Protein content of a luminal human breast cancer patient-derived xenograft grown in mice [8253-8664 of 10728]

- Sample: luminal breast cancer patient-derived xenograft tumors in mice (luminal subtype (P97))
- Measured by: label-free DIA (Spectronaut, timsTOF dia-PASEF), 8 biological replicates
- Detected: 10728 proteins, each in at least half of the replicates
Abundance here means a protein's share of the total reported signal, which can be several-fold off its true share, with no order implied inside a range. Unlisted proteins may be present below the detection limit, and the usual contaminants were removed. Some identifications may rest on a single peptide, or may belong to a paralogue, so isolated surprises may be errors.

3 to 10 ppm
Aak1 from Mus musculus; Abcf3 from Mus musculus; Acad8 from Mus musculus; Acad9 from Mus musculus; ACAP3 from Homo sapiens; Actr10 from Mus musculus; ADAM17 from Homo sapiens; ADCK1 from Homo sapiens; Adgre5 from Mus musculus; AEBP2 from Homo sapiens; Afdn from Mus musculus; AKR7L from Homo sapiens; ALKBH7 from Homo sapiens; ALOX5 from Homo sapiens; AMZ2 from Homo sapiens; ANAPC2 from Homo sapiens; Angptl4 from Mus musculus; ANKRD30A from Homo sapiens; ANKRD44 from Homo sapiens; ANO8 from Homo sapiens; AP4M1 from Homo sapiens.
AP5B1 from Homo sapiens; APOBEC3G from Homo sapiens; Apoc2 from Mus musculus; Arf2 from Mus musculus; ARHGAP26 from Homo sapiens; ARHGAP44 from Homo sapiens; Arl11 from Mus musculus; ARL6IP6 from Homo sapiens; ARNT from Homo sapiens; Arpc2 from Mus musculus; Aspscr1 from Mus musculus; Asrgl1 from Mus musculus; ATF1 from Homo sapiens; AXIN1 from Homo sapiens; B3GALT6 from Homo sapiens; B4GAT1 from Homo sapiens; BICRA from Homo sapiens; Bles03 from Mus musculus; Bmp2k from Mus musculus; Btd from Mus musculus; CABIN1 from Homo sapiens.
CAMKMT from Homo sapiens; CARD19 from Homo sapiens; CATSPERB from Homo sapiens; Cbx5 from Mus musculus; Cc2d1b from Mus musculus; Ccar2 from Mus musculus; CCDC137 from Homo sapiens; Ccdc88c from Mus musculus; CCDC9B from Homo sapiens; Ccn4 from Mus musculus; CCNO from Homo sapiens; Cd180 from Mus musculus; Cd34 from Mus musculus; Cdc27 from Mus musculus; Cdkn2c from Mus musculus; CDS1 from Homo sapiens; CFAP418 from Homo sapiens; CGREF1 from Homo sapiens; Chchd3 from Mus musculus; Chd4 from Mus musculus; Chordc1 from Mus musculus.
CHST14 from Homo sapiens; Clip1 from Mus musculus; CMTM6 from Homo sapiens; Cnrip1 from Mus musculus; Copa from Mus musculus; COX11 from Homo sapiens; COX18 from Homo sapiens; Cox6b1 from Mus musculus; Cpt1a from Mus musculus; Crb2 from Mus musculus; CROCC from Homo sapiens; Cryzl2 from Mus musculus; Cse1l from Mus musculus; CST6 from Homo sapiens; Cul5 from Mus musculus; CYB5R4 from Homo sapiens; Dbn1 from Mus musculus; DCDC2 from Homo sapiens; Dchs1 from Mus musculus; Ddrgk1 from Mus musculus; DENND11 from Homo sapiens.
DEPDC5 from Homo sapiens; DFFB from Homo sapiens; DGKD from Homo sapiens; DHRS13 from Homo sapiens; Dhrs7 from Mus musculus; Dhrs7b from Mus musculus; DHX35 from Homo sapiens; DHX58 from Homo sapiens; DIP2C from Homo sapiens; Dnajc2 from Mus musculus; DYNC2I2 from Homo sapiens; E2F5 from Homo sapiens; Echdc1 from Mus musculus; Eefsec from Mus musculus; EHF from Homo sapiens; EIF4EBP2 from Homo sapiens; Elp2 from Mus musculus; Enah from Mus musculus; Eng from Mus musculus; ENTPD2 from Homo sapiens; ENTPD3 from Homo sapiens.
Epb41 from Mus musculus; EPN2 from Homo sapiens; Erbin from Mus musculus; Erc1 from Mus musculus; ESRRA from Homo sapiens; Exoc8 from Mus musculus; F13b from Mus musculus; FADS3 from Homo sapiens; FBH1 from Homo sapiens; FBXO46 from Homo sapiens; Fcgr3 from Mus musculus; Fcn1 from Mus musculus; Fen1 from Mus musculus; FGD4 from Homo sapiens; FGGY from Homo sapiens; Fhod1 from Mus musculus; FIGNL1 from Homo sapiens; Fmr1 from Mus musculus; FOXO3 from Homo sapiens; FREM2 from Homo sapiens; Frmd8 from Mus musculus.
FUT11 from Homo sapiens; Gak from Mus musculus; Galt from Mus musculus; Ganc from Mus musculus; Gas6 from Mus musculus; Gbe1 from Mus musculus; GEMIN2 from Homo sapiens; GGNBP2 from Homo sapiens; Gkap1 from Mus musculus; GLCE from Homo sapiens; GLDC from Homo sapiens; Gls from Mus musculus; GLYATL2 from Homo sapiens; GMNN from Homo sapiens; GOLIM4 from Homo sapiens; GPBP1 from Homo sapiens; GPR180 from Homo sapiens; GSTM4 from Homo sapiens; GTF2IRD1 from Homo sapiens; Hck from Mus musculus; HDAC4 from Homo sapiens.
Hddc3 from Mus musculus; HIRIP3 from Homo sapiens; Hm13 from Mus musculus; Hmga2 from Mus musculus; HNRNPLL from Homo sapiens; HPS4 from Homo sapiens; HPS5 from Homo sapiens; Hspa12b from Mus musculus; HUS1 from Homo sapiens; Idua from Mus musculus; Igf2r from Mus musculus; IMMP1L from Homo sapiens; Inhba from Mus musculus; Inpp5e from Mus musculus; INTS15 from Homo sapiens; IRX3 from Homo sapiens; ISLR from Homo sapiens; Itga6 from Mus musculus; ITGB2 from Homo sapiens; Itpa from Mus musculus; JMJD1C from Homo sapiens.
KANK1 from Homo sapiens; KAT6B from Homo sapiens; KCTD5 from Homo sapiens; KHK from Homo sapiens; KIAA0586 from Homo sapiens; KLHL12 from Homo sapiens; Kpna3 from Mus musculus; KPTN from Homo sapiens; KRIT1 from Homo sapiens; Lama1 from Mus musculus; Larp4 from Mus musculus; LCN2 from Homo sapiens; LNX1 from Homo sapiens; LPIN1 from Homo sapiens; Lrch4 from Mus musculus; LTBP3 from Homo sapiens; Maged1 from Mus musculus; MALT1 from Homo sapiens; Man2b2 from Mus musculus; MAPKBP1 from Homo sapiens; MCRS1 from Homo sapiens.
MEN1 from Homo sapiens; Mia3 from Mus musculus; MICAL2 from Homo sapiens; Mmp13 from Mus musculus; Mov10 from Mus musculus; MREG from Homo sapiens; Mrpl19 from Mus musculus; MT2A from Homo sapiens; MTBP from Homo sapiens; MTSS2 from Homo sapiens; MUC15 from Homo sapiens; Myo9b from Mus musculus; MYOM2 from Homo sapiens; Myot from Mus musculus; Ncapd2 from Mus musculus; Ncapd3 from Mus musculus; NECTIN2 from Homo sapiens; NF1 from Homo sapiens; Nme3 from Mus musculus; NME6 from Homo sapiens; NMT2 from Homo sapiens.
NOL4L from Homo sapiens; NOPCHAP1 from Homo sapiens; NRDE2 from Homo sapiens; NSD1 from Homo sapiens; NSUN5P1 from Homo sapiens; Nudcd2 from Mus musculus; Nudt7 from Mus musculus; Nup37 from Mus musculus; Nup88 from Mus musculus; Ogfr from Mus musculus; OGFRL1 from Homo sapiens; Oxsr1 from Mus musculus; PABIR2 from Homo sapiens; Parp10 from Mus musculus; Parp14 from Mus musculus; Pc from Mus musculus; Pgam5 from Mus musculus; Pin4 from Mus musculus; PIP5K1C from Homo sapiens; PITPNM1 from Homo sapiens; Pla2g4a from Mus musculus.
PLCD3 from Homo sapiens; PLCG1 from Homo sapiens; PLCL1 from Homo sapiens; Plekha2 from Mus musculus; Plp2 from Mus musculus; PLXNA2 from Homo sapiens; Plxnb1 from Mus musculus; POC5 from Homo sapiens; Poglut2 from Mus musculus; POLR1H from Homo sapiens; PPM1L from Homo sapiens; Ppp1r14b from Mus musculus; Ppp4r1 from Mus musculus; PRAG1 from Homo sapiens; PRKAB2 from Homo sapiens; PRKRIP1 from Homo sapiens; Proc from Mus musculus; Prpf19 from Mus musculus; Prtn3 from Mus musculus; PSEN2 from Homo sapiens; Psme1 from Mus musculus.
Ptgis from Mus musculus; Ptk2 from Mus musculus; Ptpn11 from Mus musculus; Ptpn23 from Mus musculus; Ptprk from Mus musculus; Pus7 from Mus musculus; PWWP2B from Homo sapiens; Pym1 from Mus musculus; Q3TEI4 (Uncharacterized protein C15orf39 homolog) from Mus musculus; QPCTL from Homo sapiens; Rab3gap1 from Mus musculus; RAD1 from Homo sapiens; Ralbp1 from Mus musculus; RAPGEF1 from Homo sapiens; RASAL2 from Homo sapiens; REEP4 from Homo sapiens; RETREG2 from Homo sapiens; RHBDD1 from Homo sapiens; RILPL1 from Homo sapiens; RLIG1 from Homo sapiens; RLIM from Homo sapiens.
Rock1 from Mus musculus; Rps6ka1 from Mus musculus; RSPRY1 from Homo sapiens; RUSC1 from Homo sapiens; SCAP from Homo sapiens; Scrn1 from Mus musculus; Septin5 from Mus musculus; SERAC1 from Homo sapiens; Serpina3g from Mus musculus; SFRP1 from Homo sapiens; SH3BP5L from Homo sapiens; Sh3pxd2a from Mus musculus; Sh3pxd2b from Mus musculus; Sirpa from Mus musculus; Slc25a10 from Mus musculus; SLC25A40 from Homo sapiens; SLC29A2 from Homo sapiens; SLC35F6 from Homo sapiens; SLC44A4 from Homo sapiens; Slk from Mus musculus; Smc4 from Mus musculus.
SMPD2 from Homo sapiens; Snrpb2 from Mus musculus; Snx27 from Mus musculus; Sos2 from Mus musculus; SOX13 from Homo sapiens; SP2 from Homo sapiens; Ssbp1 from Mus musculus; Stau1 from Mus musculus; STON2 from Homo sapiens; Supt5h from Mus musculus; Taf1 from Mus musculus; TAPBPL from Homo sapiens; TBC1D31 from Homo sapiens; Tcp11l1 from Mus musculus; TDP2 from Homo sapiens; TEFM from Homo sapiens; TESK2 from Homo sapiens; TGFBR1 from Homo sapiens; Tlk2 from Mus musculus; TMCC1 from Homo sapiens; TMCO4 from Homo sapiens.
Tmem214 from Mus musculus; TMEM222 from Homo sapiens; TMEM67 from Homo sapiens; Tmf1 from Mus musculus; TMPPE from Homo sapiens; Tnrc6b from Mus musculus; Tor1a from Mus musculus; TRAF3IP1 from Homo sapiens; Trex1 from Mus musculus; TRIL from Homo sapiens; Trim47 from Mus musculus; TRIM59 from Homo sapiens; Trmt1 from Mus musculus; TRMT1L from Homo sapiens; Trnt1 from Mus musculus; Tsen34 from Mus musculus; TTC4 from Homo sapiens; UBN1 from Homo sapiens; UBN2 from Homo sapiens; UBOX5 from Homo sapiens; UCHL1 from Homo sapiens.
Ugt1a7 from Mus musculus; Uqcrh from Mus musculus; USP30 from Homo sapiens; USP38 from Homo sapiens; USP45 from Homo sapiens; USP54 from Homo sapiens; Utp20 from Mus musculus; Vps33b from Mus musculus; Vps41 from Mus musculus; Vrk3 from Mus musculus; Wdfy3 from Mus musculus; Wdr43 from Mus musculus; WDR47 from Homo sapiens; WDR73 from Homo sapiens; WWOX from Homo sapiens; Xpo5 from Mus musculus; Zc3h11a from Mus musculus; Zc3h14 from Mus musculus; Zc3h18 from Mus musculus; ZNF219 from Homo sapiens; ZNF362 from Homo sapiens.
ZNF512B from Homo sapiens; ZNF558 from Homo sapiens; ZNF618 from Homo sapiens; ZNF652 from Homo sapiens; ZRSR2 from Homo sapiens.

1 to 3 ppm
ABCC6 from Homo sapiens; Abcf1 from Mus musculus; ACBD7 from Homo sapiens; Adamts12 from Mus musculus; Arpp19 from Mus musculus; ASH1L from Homo sapiens; Atf7 from Mus musculus; BCAP29 from Homo sapiens; CCDC32 from Homo sapiens; Cds2 from Mus musculus; Cisd1 from Mus musculus; CNOT6 from Homo sapiens; Eif2b2 from Mus musculus; EPC1 from Homo sapiens.
Fundc2 from Mus musculus; GLYATL1 from Homo sapiens; GREB1 from Homo sapiens; Hmgcs1 from Mus musculus; Itsn2 from Mus musculus; Mark2 from Mus musculus; MBTD1 from Homo sapiens; METTL2B from Homo sapiens; MITD1 from Homo sapiens; MT-ND6 from Homo sapiens; MTMR10 from Homo sapiens; Nectin2 from Mus musculus; NEMP1 from Homo sapiens; Nif3l1 from Mus musculus.
NOTCH3 from Homo sapiens; NRGN from Homo sapiens; NSD2 from Homo sapiens; Nub1 from Mus musculus; Nudcd1 from Mus musculus; PLEKHN1 from Homo sapiens; Ppp1r12c from Mus musculus; Ptk7 from Mus musculus; Rad18 from Mus musculus; Ric8a from Mus musculus; RIPOR1 from Homo sapiens; RNF115 from Homo sapiens; SMG5 from Homo sapiens; Srrt from Mus musculus.
Ssc5d from Mus musculus; Thbs3 from Mus musculus; Tnpo1 from Mus musculus; TRIM38 from Homo sapiens; Trim72 from Mus musculus; Ttc1 from Mus musculus; Wdr11 from Mus musculus; ZNF827 from Homo sapiens.